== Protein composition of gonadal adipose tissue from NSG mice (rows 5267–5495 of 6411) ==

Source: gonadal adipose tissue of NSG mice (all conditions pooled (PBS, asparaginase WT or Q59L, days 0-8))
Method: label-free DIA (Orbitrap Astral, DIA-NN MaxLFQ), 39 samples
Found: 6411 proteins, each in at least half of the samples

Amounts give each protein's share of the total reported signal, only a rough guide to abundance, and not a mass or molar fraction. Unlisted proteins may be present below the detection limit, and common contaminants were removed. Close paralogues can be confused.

Fbxo2: 9.9 ppm, found in 37 of 39; Bltp2: 9.9 ppm, found in 34 of 39; Chst14: 9.9 ppm, found in 32 of 39; Hddc3: 9.9 ppm, found in 36 of 39; Vat1l: 9.9 ppm, found in 27 of 39; Ankzf1: 9.9 ppm, found in 38 of 39; Mars2: 9.9 ppm, found in 37 of 39; Map3k5: 9.9 ppm, found in 35 of 39; Bin3: 9.9 ppm, found in 27 of 39; Sergef: 9.9 ppm, found in 28 of 39; Abitram: 9.9 ppm, found in 31 of 39; Fbxw11: 9.9 ppm, found in 31 of 39; Gtf3c5: 9.8 ppm, found in 37 of 39; Stat2: 9.8 ppm, found in 31 of 39; Map3k4: 9.8 ppm, found in 36 of 39; Prkci: 9.8 ppm, found in 34 of 39; Fgf2: 9.8 ppm, found in 32 of 39; Uvrag: 9.8 ppm, found in 32 of 39; Bfar: 9.8 ppm, found in 36 of 39; Notch2: 9.8 ppm, found in 36 of 39; Cox18: 9.8 ppm, found in 29 of 39; Sike1: 9.8 ppm, found in 36 of 39; Mrpl48: 9.8 ppm, found in 37 of 39.
Snx29: 9.8 ppm, found in 31 of 39; 2410002F23Rik: 9.7 ppm, found in 36 of 39; Rrm2: 9.7 ppm, found in 31 of 39; Ift27: 9.7 ppm, found in 31 of 39; Lpar1: 9.7 ppm, found in 26 of 39; Rftn1: 9.7 ppm, found in 36 of 39; Lratd2: 9.7 ppm, found in 31 of 39; Dbil5: 9.7 ppm, found in 26 of 39; Dchs1: 9.7 ppm, found in 30 of 39; Zw10: 9.7 ppm, found in 38 of 39; Zcchc24: 9.6 ppm, found in 33 of 39; Tmem192: 9.6 ppm, found in 33 of 39; Cog8: 9.6 ppm, found in 33 of 39; Sgpp1: 9.6 ppm, found in 37 of 39; Rasgrf2: 9.6 ppm, found in 29 of 39; Fndc3a: 9.6 ppm, found in 31 of 39; Sdhaf1: 9.6 ppm, found in 34 of 39; Klhdc4: 9.6 ppm, found in 29 of 39; Scaf8: 9.6 ppm, found in 35 of 39; Pak4: 9.5 ppm; Trafd1: 9.5 ppm, found in 30 of 39; Ralgapa1: 9.5 ppm, found in 36 of 39; Rps6kc1: 9.5 ppm, found in 35 of 39.
Tmem30a: 9.5 ppm; Rel: 9.5 ppm, found in 24 of 39; Ushbp1: 9.5 ppm; Polr2g: 9.5 ppm; Gtf2f2: 9.5 ppm, found in 33 of 39; Helb: 9.5 ppm, found in 34 of 39; Tmem129: 9.5 ppm, found in 37 of 39; Fbxl4: 9.5 ppm, found in 31 of 39; Tanc2: 9.5 ppm, found in 27 of 39; Cachd1: 9.5 ppm, found in 35 of 39; Heatr5b: 9.5 ppm, found in 38 of 39; Irs2: 9.5 ppm; Sec61a2: 9.5 ppm, found in 29 of 39; Dusp28: 9.4 ppm, found in 36 of 39; Micall1: 9.4 ppm, found in 34 of 39; Crtc2: 9.4 ppm, found in 34 of 39; Lyar: 9.4 ppm, found in 36 of 39; Mid1ip1: 9.4 ppm, found in 27 of 39; Wdr47: 9.4 ppm, found in 35 of 39; Paqr9: 9.4 ppm, found in 23 of 39; Dock10: 9.4 ppm, found in 30 of 39; Polr3f: 9.4 ppm, found in 37 of 39; Znf703: 9.3 ppm, found in 28 of 39.
Mier1: 9.3 ppm, found in 24 of 39; Serpine1: 9.3 ppm, found in 22 of 39; Fut8: 9.3 ppm, found in 38 of 39; Chml: 9.3 ppm, found in 36 of 39; Vps53: 9.3 ppm; Dhcr24: 9.3 ppm, found in 28 of 39; Cdk17: 9.3 ppm, found in 28 of 39; Prkca: 9.3 ppm, found in 37 of 39; Ripk3: 9.3 ppm, found in 38 of 39; Scin: 9.2 ppm, found in 38 of 39; Fez2: 9.2 ppm, found in 35 of 39; Szrd1: 9.2 ppm, found in 36 of 39; Dagla: 9.2 ppm, found in 24 of 39; Cmc2: 9.2 ppm, found in 30 of 39; Bcar3: 9.2 ppm, found in 37 of 39; Arl6ip4: 9.2 ppm, found in 33 of 39; Svep1: 9.2 ppm, found in 38 of 39; Washc3: 9.2 ppm, found in 30 of 39; Apobr: 9.2 ppm, found in 32 of 39; Plxna2: 9.2 ppm, found in 30 of 39; Bltp3a: 9.2 ppm, found in 37 of 39; Tmem70: 9.2 ppm, found in 21 of 39; Mst1: 9.2 ppm, found in 36 of 39.
Camsap2: 9.2 ppm, found in 38 of 39; Ppcdc: 9.2 ppm; Cops7b: 9.1 ppm, found in 38 of 39; Pip5k1a: 9.1 ppm, found in 36 of 39; Tspan15: 9.1 ppm, found in 23 of 39; Atg2b: 9.1 ppm, found in 35 of 39; Map7: 9.1 ppm, found in 31 of 39; Nle1: 9.1 ppm, found in 34 of 39; Slc4a7: 9.1 ppm; Churc1: 9.1 ppm, found in 30 of 39; Nat8l: 9.1 ppm, found in 27 of 39; Pafah1b3: 9.1 ppm, found in 23 of 39; Nup210: 9.1 ppm, found in 36 of 39; Trim65: 9.1 ppm, found in 36 of 39; Hsd17b7: 9.1 ppm, found in 36 of 39; Pnpla7: 9.1 ppm, found in 36 of 39; Acsbg1: 9.1 ppm, found in 26 of 39; Gucy1a2: 9 ppm, found in 30 of 39; Exoc6: 9 ppm, found in 32 of 39; Ap3b2: 9 ppm, found in 36 of 39; Rps17: 9 ppm, found in 25 of 39; Crppa: 9 ppm, found in 35 of 39; Trim33: 9 ppm, found in 29 of 39.
Nt5dc1: 9 ppm, found in 33 of 39; Rbpj: 9 ppm, found in 32 of 39; Ttc33: 9 ppm, found in 35 of 39; Chst12: 9 ppm, found in 31 of 39; Ythdf2: 9 ppm, found in 35 of 39; Gga3: 9 ppm, found in 32 of 39; Cdr2l: 9 ppm, found in 23 of 39; Myo19: 9 ppm, found in 32 of 39; Irag2: 9 ppm, found in 25 of 39; Hspb6: 9 ppm, found in 27 of 39; Ppp1r10: 9 ppm, found in 38 of 39; Cpt1b: 9 ppm, found in 27 of 39; Ptprs: 8.9 ppm, found in 38 of 39; Bcl9l: 8.9 ppm, found in 36 of 39; P4ha2: 8.9 ppm, found in 34 of 39; Pus7l: 8.9 ppm, found in 31 of 39; Thnsl1: 8.9 ppm, found in 32 of 39; C9orf72: 8.9 ppm, found in 35 of 39; Brap: 8.9 ppm, found in 38 of 39; Rasl12: 8.9 ppm, found in 37 of 39; Tomm40l: 8.9 ppm, found in 24 of 39; C1qtnf1: 8.9 ppm, found in 26 of 39; Sh3bp4: 8.9 ppm, found in 32 of 39.
Atn1: 8.9 ppm, found in 31 of 39; Rprd2: 8.9 ppm, found in 35 of 39; Dym: 8.9 ppm, found in 29 of 39; Lhpp: 8.8 ppm, found in 35 of 39; Micu2: 8.8 ppm, found in 33 of 39; Dapk3: 8.8 ppm, found in 30 of 39; Mlx: 8.8 ppm, found in 34 of 39; Cand2: 8.8 ppm, found in 30 of 39; Diablo: 8.8 ppm, found in 29 of 39; Wdfy4: 8.8 ppm, found in 27 of 39; Sipa1l1: 8.8 ppm, found in 31 of 39; Maco1: 8.8 ppm, found in 34 of 39; Cables1: 8.8 ppm, found in 31 of 39; Mief1: 8.8 ppm, found in 29 of 39; Ncoa1: 8.8 ppm, found in 35 of 39; Stn1: 8.8 ppm, found in 33 of 39; Camlg: 8.8 ppm, found in 36 of 39; Sbf2: 8.8 ppm, found in 37 of 39; Upf3b: 8.8 ppm, found in 32 of 39; Pcf11: 8.8 ppm, found in 36 of 39; Smyd2: 8.8 ppm, found in 34 of 39; Dmap1: 8.8 ppm, found in 29 of 39; Thada: 8.7 ppm, found in 35 of 39.
Cnnm2: 8.7 ppm, found in 38 of 39; Ttl: 8.7 ppm, found in 35 of 39; Kidins220: 8.7 ppm, found in 35 of 39; Fmc1: 8.7 ppm, found in 35 of 39; Phax: 8.7 ppm, found in 32 of 39; Chuk: 8.7 ppm, found in 33 of 39; Ess2: 8.7 ppm, found in 27 of 39; Nod1: 8.7 ppm, found in 35 of 39; Arhgap32: 8.7 ppm, found in 31 of 39; Asap2: 8.7 ppm, found in 31 of 39; Xaf1: 8.7 ppm, found in 30 of 39; Stx2: 8.7 ppm, found in 38 of 39; Cdk13: 8.7 ppm, found in 33 of 39; Cldnd1: 8.7 ppm, found in 24 of 39; Taf9b: 8.7 ppm, found in 33 of 39; Mtrf1: 8.7 ppm, found in 30 of 39; Zftraf1: 8.7 ppm; Thnsl2: 8.7 ppm, found in 38 of 39; Rc3h1: 8.7 ppm, found in 33 of 39; Nfatc2: 8.7 ppm, found in 29 of 39; Calcrl: 8.6 ppm, found in 21 of 39; Uggt2: 8.6 ppm, found in 29 of 39; Hmga2: 8.6 ppm, found in 20 of 39.
Ntrk2: 8.6 ppm, found in 31 of 39; L1cam: 8.6 ppm, found in 27 of 39; Atat1: 8.6 ppm, found in 28 of 39; Fbxo38: 8.6 ppm, found in 36 of 39; Phc3: 8.6 ppm, found in 33 of 39; Tmem106b: 8.6 ppm, found in 38 of 39; Fbxo7: 8.6 ppm, found in 32 of 39; Wtip: 8.6 ppm, found in 35 of 39; Pgap1: 8.6 ppm, found in 37 of 39; Sde2: 8.6 ppm, found in 28 of 39; Cdkal1: 8.6 ppm, found in 25 of 39; Eif4enif1: 8.6 ppm, found in 28 of 39; Ergic2: 8.6 ppm, found in 23 of 39; Atg101: 8.6 ppm, found in 27 of 39; Ddx41: 8.6 ppm, found in 37 of 39; Ss18: 8.5 ppm, found in 29 of 39; Ptdss2: 8.5 ppm, found in 37 of 39; Mtg1: 8.5 ppm, found in 26 of 39; Rasa4: 8.5 ppm, found in 33 of 39; Gimap8: 8.5 ppm, found in 36 of 39; Sema4b: 8.5 ppm, found in 35 of 39; Ppil4: 8.5 ppm, found in 36 of 39; Hoga1: 8.5 ppm, found in 26 of 39.
Adarb1: 8.5 ppm, found in 31 of 39; Mthfr: 8.5 ppm; Stard13: 8.5 ppm, found in 26 of 39; Mettl16: 8.5 ppm, found in 30 of 39; Tmem87a: 8.5 ppm, found in 25 of 39; Ascc2: 8.5 ppm, found in 24 of 39; Pde8a: 8.5 ppm, found in 34 of 39; Csnk1g1: 8.5 ppm, found in 30 of 39; Efemp2: 8.4 ppm, found in 25 of 39; Rmnd5a: 8.4 ppm, found in 36 of 39; Tsc1: 8.4 ppm, found in 38 of 39; Sema7a: 8.4 ppm, found in 28 of 39; Wdr4: 8.4 ppm, found in 28 of 39; Sh3d19: 8.4 ppm, found in 33 of 39; Gfod1: 8.4 ppm, found in 30 of 39; Pde1a: 8.4 ppm, found in 29 of 39; Wac: 8.4 ppm, found in 33 of 39; Med15: 8.4 ppm, found in 31 of 39; Bag4: 8.4 ppm, found in 26 of 39; Brd8: 8.4 ppm, found in 32 of 39; Btaf1: 8.4 ppm, found in 30 of 39; Mapda: 8.4 ppm, found in 36 of 39.